## Mouse lung proteome 21 days after bleomycin versus PBS in wild-type animals [1-338 of 676]

Adult wild-type C57BL/6J mice were given bleomycin, which injures the lung and leads to fibrosis, or PBS as a control. Whole lungs were analysed 21 days later, once fibrotic remodelling is established.

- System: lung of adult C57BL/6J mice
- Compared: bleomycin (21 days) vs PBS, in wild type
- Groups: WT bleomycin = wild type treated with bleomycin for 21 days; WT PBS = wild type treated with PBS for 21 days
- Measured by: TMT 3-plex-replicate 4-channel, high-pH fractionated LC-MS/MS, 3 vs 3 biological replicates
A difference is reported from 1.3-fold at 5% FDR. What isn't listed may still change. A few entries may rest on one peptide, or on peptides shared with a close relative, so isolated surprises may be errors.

Of 6122 proteins compared, 337 were higher and 339 lower in “WT bleomycin” than in “WT PBS”.

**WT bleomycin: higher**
- Mt1 [P02802]: 4.1×, 3/3 agree
- P01725 (Ig lambda-1 chain V region S178): 4.1×, 3/3 agree
- Mt2 [P02798]: 4×, 3/3 agree
- Fbln2 [P37889]: 3.6×, 3/3 agree
- P01864 (Ig gamma-2A chain C region secreted form): 3.3×, 3/3 agree
- Serpina3b [Q8BYY9]: 3.2×, 3/3 agree
- Slc6a9 [P28571]: 3×, 3/3 agree
- Retnla [Q9EP95]: 3×, 3/3 agree
- P06330 (Ig heavy chain V region AC38 205.12): 3×, 3/3 agree
- Serpina3n [Q91WP6]: 2.9×, 3/3 agree
- P01631 (Ig kappa chain V-II region 26-10): 2.9×, 3/3 agree
- F12 [Q80YC5]: 2.8×, 3/3 agree
- Tnc [Q80YX1]: 2.8×, 3/3 agree
- Spp1 [P10923]: 2.7×, 3/3 agree
- Ifi211 [P0DOV1]: 2.7×, 2/2 agree
- Fcgr2 [P08101]: 2.7×, 3/3 agree
- Fn1 [P11276]: 2.7×, 3/3 agree
- P03987 (Ig gamma-3 chain C region): 2.6×, 3/3 agree
- Mdk [P12025]: 2.6×, 3/3 agree
- Ripor2 [Q80U16]: 2.6×, 3/3 agree
- Igkc [P01837]: 2.5×, 3/3 agree
- Ces1c [P23953]: 2.5×, 3/3 agree
- Hrg [Q9ESB3]: 2.5×, 3/3 agree
- Alb [P07724]: 2.5×, 3/3 agree
- Mmp2 [P33434]: 2.5×, 3/3 agree
- Fetub [Q9QXC1]: 2.5×, 3/3 agree
- Gpnmb [Q99P91]: 2.5×, 3/3 agree
- Apoa4 [P06728]: 2.4×, 3/3 agree
- Serpina7 [P61939]: 2.4×, 2/2 agree
- Arg1 [Q61176]: 2.4×, 3/3 agree
- S100a4 [P07091]: 2.4×, 3/3 agree
- P01786 (Ig heavy chain V region MOPC 47A): 2.4×, 3/3 agree
- Cpb2 [Q9JHH6]: 2.4×, 2/2 agree
- Kng1 [O08677]: 2.3×, 3/3 agree
- Arrdc2 [Q9D668]: 2.3×, 3/3 agree
- Tf [Q921I1]: 2.3×, 3/3 agree
- Apoh [Q01339]: 2.3×, 3/3 agree
- Ighg2b [P01867]: 2.2×, 3/3 agree
- Ahsg [P29699]: 2.2×, 3/3 agree
- Serpina1b [P22599]: 2.2×, 3/3 agree
- Ighg1 [P01868]: 2.2×, 3/3 agree
- Cfi [Q61129]: 2.2×, 3/3 agree
- Cthrc1 [Q9D1D6]: 2.2×, 3/3 agree
- Gc [P21614]: 2.2×, 3/3 agree
- Ctsk [P55097]: 2.2×, 2/2 agree
- C1qb [P14106]: 2.2×, 3/3 agree
- P01645 (Ig kappa chain V-V region HP 93G7): 2.2×, 2/2 agree
- Azgp1 [Q64726]: 2.1×, 3/3 agree
- Scgb3a1 [Q920D7]: 2.1×, 3/3 agree
- P01747 (Ig heavy chain V region 36-65): 2.1×, 3/3 agree
- P04945 (Ig kappa chain V-VI region NQ2-6.1): 2.1×, 2/2 agree
- Fkbp10 [Q61576]: 2.1×, 3/3 agree
- Afm [O89020]: 2.1×, 3/3 agree
- Ltbp2 [O08999]: 2.1×, 3/3 agree
- Plg [P20918]: 2×, 3/3 agree
- Tmsb10 [Q6ZWY8]: 2×, 2/2 agree
- Col5a2 [Q3U962]: 2×, 3/3 agree
- Hpx [Q91X72]: 2×, 3/3 agree
- Serpina1d [Q00897]: 2×, 3/3 agree
- Glod5 [Q9D8I3]: 2×, 3/3 agree
- Cfb [P04186]: 2×, 3/3 agree
- Crtap [Q9CYD3]: 2×, 3/3 agree
- Ttr [P07309]: 2×, 3/3 agree
- Loxl2 [P58022]: 1.9×, 3/3 agree
- Fstl1 [Q62356]: 1.9×, 3/3 agree
- Col12a1 [Q60847]: 1.9×, 3/3 agree
- Serpina1a [P07758]: 1.9×, 3/3 agree
- P01638 (Ig kappa chain V-V region L6): 1.9×, 2/2 agree
- Vtn [P29788]: 1.9×, 3/3 agree
- Cd5l [Q9QWK4]: 1.9×, 3/3 agree
- Nnt [Q61941]: 1.9×, 3/3 agree
- Itih2 [Q61703]: 1.9×, 3/3 agree
- Itih4 [A6X935]: 1.9×, 3/3 agree
- Serpina3m [Q03734]: 1.9×, 3/3 agree
- Serpinf2 [Q61247]: 1.9×, 3/3 agree
- Ambp [Q07456]: 1.9×, 3/3 agree
- Selenop [P70274]: 1.9×, 3/3 agree
- Orm1 [Q60590]: 1.9×, 3/3 agree
- Actn3 [O88990]: 1.9×, 3/3 agree
- Ttll6 [A4Q9E8]: 1.9×, 2/2 agree
- Sfn [O70456]: 1.9×, 3/3 agree
- Agt [P11859]: 1.9×, 3/3 agree
- F13a1 [Q8BH61]: 1.8×, 3/3 agree
- Ca13 [Q9D6N1]: 1.8×, 3/3 agree
- Serping1 [P97290]: 1.8×, 3/3 agree
- Ctsd [P18242]: 1.8×, 3/3 agree
- Cp [Q61147]: 1.8×, 3/3 agree
- Serpina6 [Q06770]: 1.8×, 3/3 agree
- Aebp1 [Q640N1]: 1.8×, 3/3 agree
- Inhca [Q9DBD0]: 1.8×, 3/3 agree
- Ctss [O70370]: 1.8×, 3/3 agree
- Csrp2 [P97314]: 1.8×, 3/3 agree
- Cfp [P11680]: 1.8×, 3/3 agree
- P18528 (Ig heavy chain V region 6.96): 1.7×, 3/3 agree
- Basp1 [Q91XV3]: 1.7×, 3/3 agree
- Ackr3 [P56485]: 1.7×, 2/2 agree
- C8a [Q8K182]: 1.7×, 3/3 agree
- Apod [P51910]: 1.7×, 3/3 agree
- C3 [P01027]: 1.7×, 3/3 agree
- Jchain [P01592]: 1.7×, 3/3 agree
- Ighm [P01872]: 1.7×, 3/3 agree
- Ctsb [P10605]: 1.7×, 3/3 agree
- Clu [Q06890]: 1.7×, 3/3 agree
- Fcgr3 [P08508]: 1.7×, 3/3 agree
- Mfap5 [Q9QZJ6]: 1.7×, 2/2 agree
- C8b [Q8BH35]: 1.7×, 3/3 agree
- Klkb1 [P26262]: 1.7×, 3/3 agree
- Cfh [P06909]: 1.7×, 3/3 agree
- Psap [Q61207]: 1.7×, 3/3 agree
- P01801 (Ig heavy chain V-III region J606): 1.7×, 3/3 agree
- Tgfbi [P82198]: 1.7×, 3/3 agree
- Adamtsl4 [Q80T21]: 1.7×, 3/3 agree
- Npl [Q9DCJ9]: 1.6×, 3/3 agree
- Mrc1 [Q61830]: 1.6×, 3/3 agree
- Col3a1 [P08121]: 1.6×, 3/3 agree
- Rbp4 [Q00724]: 1.6×, 3/3 agree
- Itih3 [Q61704]: 1.6×, 3/3 agree
- Col15a1 [O35206]: 1.6×, 3/3 agree
- Trpm5 [Q9JJH7]: 1.6×, 3/3 agree
- Alox15 [P39654]: 1.6×, 3/3 agree
- Igkv12-41 [P01635]: 1.6×, 2/2 agree
- Thbs4 [Q9Z1T2]: 1.6×, 3/3 agree
- Fbn1 [Q61554]: 1.6×, 3/3 agree
- Sfrp1 [Q8C4U3]: 1.6×, 2/2 agree
- Bltp1 [A2AAE1]: 1.6×, 3/3 agree
- Gatm [Q9D964]: 1.6×, 3/3 agree
- Fcer1g [P20491]: 1.6×, 3/3 agree
- C1qc [Q02105]: 1.6×, 3/3 agree
- Ckap4 [Q8BMK4]: 1.6×, 3/3 agree
- Ugt1a7 [Q6ZQM8]: 1.6×, 3/3 agree
- Mmtag2 [Q99LX5]: 1.6×, 2/2 agree
- Rnaseh2b [Q80ZV0]: 1.6×, 2/2 agree
- Eln [P54320]: 1.6×, 3/3 agree
- Znf687 [Q9D2D7]: 1.6×, 2/2 agree
- Cpxm1 [Q9Z100]: 1.6×, 3/3 agree
- Scpep1 [Q920A5]: 1.6×, 3/3 agree
- Cotl1 [Q9CQI6]: 1.6×, 3/3 agree
- P3h1 [Q3V1T4]: 1.6×, 3/3 agree
- Akr1b8 [P45377]: 1.6×, 3/3 agree
- Lgals1 [P16045]: 1.6×, 3/3 agree
- Igkv9-120 [P01639]: 1.6×, 3/3 agree
- Fmod [P50608]: 1.6×, 3/3 agree
- Col11a1 [Q61245]: 1.6×, 2/2 agree
- C5 [P06684]: 1.6×, 3/3 agree
- Marcksl1 [P28667]: 1.6×, 3/3 agree
- Efemp2 [Q9WVJ9]: 1.6×, 3/3 agree
- Chil4 [Q91Z98]: 1.6×, 3/3 agree
- Siae [P70665]: 1.6×, 3/3 agree
- Kmt2b [O08550]: 1.6×, 3/3 agree
- Gpx7 [Q99LJ6]: 1.6×, 3/3 agree
- Serpina3k [P07759]: 1.6×, 3/3 agree
- Ifit1 [Q64282]: 1.6×, 3/3 agree
- Ss18 [Q62280]: 1.6×, 2/2 agree
- Fzd1 [O70421]: 1.5×, 3/3 agree
- Fscn1 [Q61553]: 1.5×, 3/3 agree
- Unc93b1 [Q8VCW4]: 1.5×, 2/2 agree
- Ntn1 [O09118]: 1.5×, 3/3 agree
- Rcn3 [Q8BH97]: 1.5×, 3/3 agree
- Dbn1 [Q9QXS6]: 1.5×, 3/3 agree
- Lgmn [O89017]: 1.5×, 3/3 agree
- Serpina1e [Q00898]: 1.5×, 3/3 agree
- Itih1 [Q61702]: 1.5×, 3/3 agree
- Pik3cd [O35904]: 1.5×, 3/3 agree
- Mcm5 [P49718]: 1.5×, 3/3 agree
- Serpind1 [P49182]: 1.5×, 3/3 agree
- P3h4 [Q8K2B0]: 1.5×, 3/3 agree
- Pycard [Q9EPB4]: 1.5×, 3/3 agree
- Apoa1 [Q00623]: 1.5×, 3/3 agree
- Serpinf1 [P97298]: 1.5×, 3/3 agree

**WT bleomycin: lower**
- Hpgd [Q8VCC1]: 2.5×, 3/3 agree
- Tspan7 [Q62283]: 2.4×, 3/3 agree
- Vps37b [Q8R0J7]: 2.3×, 3/3 agree
- Cyp1a1 [P00184]: 2.2×, 3/3 agree
- Tppp3 [Q9CRB6]: 2.2×, 3/3 agree
- Cyp4b1 [Q64462]: 2.2×, 3/3 agree
- Cbr2 [P08074]: 2×, 3/3 agree
- Brcc3dc [Q7M757]: 1.9×, 3/3 agree
- Bicd1 [Q8BR07]: 1.9×, 2/2 agree
- Scgb1a1 [Q06318]: 1.9×, 3/3 agree
- Agbl2 [Q8CDK2]: 1.9×, 2/2 agree
- Mme [Q61391]: 1.8×, 3/3 agree
- Pon1 [P52430]: 1.8×, 3/3 agree
- Gabbr1 [Q9WV18]: 1.8×, 2/2 agree
- Plvap [Q91VC4]: 1.8×, 3/3 agree
- Cavin2 [Q63918]: 1.8×, 3/3 agree
- Inmt [P40936]: 1.8×, 3/3 agree
- Ocln [Q61146]: 1.8×, 3/3 agree
- Gsta1 [P13745]: 1.8×, 3/3 agree
- Fmo2 [Q8K2I3]: 1.8×, 3/3 agree
- Cyp2f2 [P33267]: 1.8×, 3/3 agree
- Mgst1 [Q91VS7]: 1.8×, 3/3 agree
- Aox3 [G3X982]: 1.7×, 3/3 agree
- Gnao1 [P18872]: 1.7×, 3/3 agree
- Fmo1 [P50285]: 1.7×, 3/3 agree
- Clic5 [Q8BXK9]: 1.7×, 3/3 agree
- Cldn5 [O54942]: 1.7×, 3/3 agree
- Cyp2b19 [O55071]: 1.7×, 2/2 agree
- H2bc21 [Q64524]: 1.7×, 3/3 agree
- Alcam [Q61490]: 1.7×, 3/3 agree
- Dpep1 [P31428]: 1.7×, 3/3 agree
- Cyp2b10 [P12791]: 1.7×, 3/3 agree
- Lyve1 [Q8BHC0]: 1.7×, 3/3 agree
- Itga8 [A2ARA8]: 1.7×, 3/3 agree
- Cav1 [P49817]: 1.7×, 3/3 agree
- Emp2 [O88662]: 1.7×, 3/3 agree
- Rgcc [Q9DBX1]: 1.7×, 3/3 agree
- Hsd11b1 [P50172]: 1.7×, 3/3 agree
- Gstm1 [P10649]: 1.7×, 3/3 agree
- Stx11 [Q9D3G5]: 1.7×, 3/3 agree
- Ehd4 [Q9EQP2]: 1.7×, 3/3 agree
- Efnb1 [P52795]: 1.6×, 3/3 agree
- Zwilch [Q8R060]: 1.6×, 2/2 agree
- Calcrl [Q9R1W5]: 1.6×, 3/3 agree
- Cd47 [Q61735]: 1.6×, 3/3 agree
- Ager [Q62151]: 1.6×, 3/3 agree
- Ces1d [Q8VCT4]: 1.6×, 3/3 agree
- Acss1 [Q99NB1]: 1.6×, 3/3 agree
- Enpep [P16406]: 1.6×, 3/3 agree
- H3-3a [P84244]: 1.6×, 2/2 agree
- Por [P37040]: 1.6×, 3/3 agree
- Mns1 [Q61884]: 1.6×, 3/3 agree
- Ldhb [P16125]: 1.6×, 3/3 agree
- Aldh1a7 [O35945]: 1.6×, 3/3 agree
- Itga3 [Q62470]: 1.6×, 3/3 agree
- Sgo2a [Q7TSY8]: 1.6×, 2/2 agree
- Mmp9 [P41245]: 1.6×, 3/3 agree
- Tmem100 [Q9CQG9]: 1.6×, 3/3 agree
- Aldh2 [P47738]: 1.6×, 3/3 agree
- Gsta3 [P30115]: 1.6×, 3/3 agree
- Chd6 [A3KFM7]: 1.6×, 2/2 agree
- Tst [P52196]: 1.6×, 3/3 agree
- Sftpa1 [P35242]: 1.6×, 3/3 agree
- Prkcz [Q02956]: 1.6×, 3/3 agree
- Tspan2 [Q922J6]: 1.5×, 3/3 agree
- Clec14a [Q8VCP9]: 1.5×, 3/3 agree
- Cat [P24270]: 1.5×, 3/3 agree
- Ppp1r14c [Q8R4S0]: 1.5×, 3/3 agree
- Ca4 [Q64444]: 1.5×, 3/3 agree
- H1-0 [P10922]: 1.5×, 3/3 agree
- Gsdma [Q9EST1]: 1.5×, 3/3 agree
- Plscr2 [Q9DCW2]: 1.5×, 2/2 agree
- Hycc2 [Q8C729]: 1.5×, 2/2 agree
- Acsm1 [Q91VA0]: 1.5×, 3/3 agree
- Myct1 [Q8R411]: 1.5×, 3/3 agree
- Gprc5a [Q8BHL4]: 1.5×, 3/3 agree
- Pakap [O54931]: 1.5×, 3/3 agree
- Ppp1r14a [Q91VC7]: 1.5×, 3/3 agree
- Gpm6b [P35803]: 1.5×, 2/2 agree
- Myl1 [P05977]: 1.5×, 2/2 agree
- Fmo3 [P97501]: 1.5×, 3/3 agree
- Cd36 [Q08857]: 1.5×, 3/3 agree
- Mid1ip1 [Q9CQ20]: 1.5×, 3/3 agree
- Rmdn2 [Q8BSE0]: 1.5×, 3/3 agree
- Ralgapa1 [Q6GYP7]: 1.5×, 3/3 agree
- Aldh1a1 [P24549]: 1.5×, 3/3 agree
- Fgf23 [Q9EPC2]: 1.5×, 2/2 agree
- Tmem205 [Q91XE8]: 1.5×, 3/3 agree
- Cyp39a1 [Q9JKJ9]: 1.5×, 3/3 agree
- Ednrb [P48302]: 1.5×, 3/3 agree
- Myh14 [Q6URW6]: 1.5×, 3/3 agree
- Tspan8 [Q8R3G9]: 1.5×, 3/3 agree
- Fgf1 [P61148]: 1.5×, 3/3 agree
- Pcp4l1 [Q6W8Q3]: 1.5×, 3/3 agree
- Akap5 [D3YVF0]: 1.5×, 3/3 agree
- Ehd1 [Q9WVK4]: 1.5×, 3/3 agree
- Maob [Q8BW75]: 1.5×, 3/3 agree
- Tmem164 [Q6PHN7]: 1.5×, 3/3 agree
- Slpi [P97430]: 1.5×, 2/2 agree
- Rdh10 [Q8VCH7]: 1.5×, 2/2 agree
- Gsta4 [P24472]: 1.5×, 3/3 agree
- Aldh6a1 [Q9EQ20]: 1.5×, 3/3 agree
- Cldn18 [P56857]: 1.5×, 3/3 agree
- Hadh [Q61425]: 1.5×, 3/3 agree
- Cckar [O08786]: 1.5×, 3/3 agree
- Lims2 [Q91XD2]: 1.5×, 3/3 agree
- Aqp5 [Q9WTY4]: 1.5×, 3/3 agree
- Sec14l4 [Q8R0F9]: 1.5×, 3/3 agree
- Slc43a3 [A2AVZ9]: 1.5×, 3/3 agree
- Myzap [Q3UIJ9]: 1.5×, 3/3 agree
- Efnb2 [P52800]: 1.5×, 3/3 agree
- Arpc1a [Q9R0Q6]: 1.5×, 3/3 agree
- Atp2a3 [Q64518]: 1.5×, 3/3 agree
- Lamp3 [Q7TST5]: 1.5×, 3/3 agree
- Ltf [P08071]: 1.5×, 3/3 agree
- Slc6a14 [Q9JMA9]: 1.5×, 3/3 agree
- Prdx6 [O08709]: 1.5×, 3/3 agree
- Gng11 [P61953]: 1.5×, 3/3 agree
- Vsnl1 [P62761]: 1.5×, 3/3 agree
- Cdh5 [P55284]: 1.5×, 3/3 agree
- Bcam [Q9R069]: 1.5×, 3/3 agree
- Itga2b [Q9QUM0]: 1.5×, 3/3 agree
- Patj [Q63ZW7]: 1.5×, 3/3 agree
- Ceacam1 [P31809]: 1.5×, 3/3 agree
- Cd82 [P40237]: 1.5×, 3/3 agree
- Synm [Q70IV5]: 1.5×, 3/3 agree
- Cyp2j6 [O54750]: 1.5×, 3/3 agree
- Gpt [Q8QZR5]: 1.5×, 3/3 agree
- Kank3 [Q9Z1P7]: 1.5×, 3/3 agree
- Cd93 [O89103]: 1.5×, 3/3 agree
- Znf319 [Q9ERR8]: 1.5×, 3/3 agree
- Elapor1 [A2AFS3]: 1.5×, 3/3 agree
- Tmod1 [P49813]: 1.5×, 3/3 agree
- Ramp2 [Q9WUP0]: 1.5×, 3/3 agree
- Parva [Q9EPC1]: 1.5×, 3/3 agree
- Trarg1 [Q8C838]: 1.5×, 3/3 agree
- Acsl1 [P41216]: 1.5×, 3/3 agree
- Kdr [P35918]: 1.5×, 3/3 agree
- Prkar2a [P12367]: 1.5×, 3/3 agree
- Atp11b [Q6DFW5]: 1.5×, 3/3 agree
- Rap1a [P62835]: 1.5×, 3/3 agree
- Prx [O55103]: 1.4×, 3/3 agree
- Ehd2 [Q8BH64]: 1.4×, 3/3 agree
- Pals1 [Q9JLB2]: 1.4×, 3/3 agree
- Gstk1 [Q9DCM2]: 1.4×, 3/3 agree
- Cyp2d26 [Q8CIM7]: 1.4×, 3/3 agree
- Chpt1 [Q8C025]: 1.4×, 3/3 agree
- Osbpl6 [Q8BXR9]: 1.4×, 3/3 agree
- Mecp2 [Q9Z2D6]: 1.4×, 3/3 agree
- Idh2 [P54071]: 1.4×, 3/3 agree
- Aldh3a1 [P47739]: 1.4×, 3/3 agree
- S100g [P97816]: 1.4×, 3/3 agree
- Gp5 [O08742]: 1.4×, 3/3 agree
- Map4k1 [P70218]: 1.4×, 3/3 agree
- Rras [P10833]: 1.4×, 3/3 agree
- Tns1 [E9Q0S6]: 1.4×, 3/3 agree
- Ilk [O55222]: 1.4×, 3/3 agree
- Akap12 [Q9WTQ5]: 1.4×, 3/3 agree
- Eci1 [P42125]: 1.4×, 3/3 agree
- Ppl [Q9R269]: 1.4×, 3/3 agree
- Xpnpep2 [B1AVD1]: 1.4×, 3/3 agree
- Alox12 [P39655]: 1.4×, 3/3 agree
- Slc2a3 [P32037]: 1.4×, 3/3 agree
- Parvb [Q9ES46]: 1.4×, 3/3 agree
- Lyn [P25911]: 1.4×, 3/3 agree
- Nppa [P05125]: 1.4×, 3/3 agree
- Hacd3 [Q8K2C9]: 1.4×, 3/3 agree
- Cavin1 [O54724]: 1.4×, 3/3 agree
- Acly [Q91V92]: 1.4×, 3/3 agree

Proteins that rise include matrix and fibrosis-associated proteins (fibronectin, tenascin, osteopontin, Mmp2, Loxl2, fibulin-2, Gpnmb) and metallothioneins. Endothelial proteins fall, among them claudin-5, Plvap, Cavin2 and occludin, as do club-cell and xenobiotic-metabolising proteins such as uteroglobin (Scgb1a1), Cyp2f2, Cyp4b1 and Fmo2. The rise in albumin and immunoglobulins most likely reflects plasma leaking into injured lung rather than local production.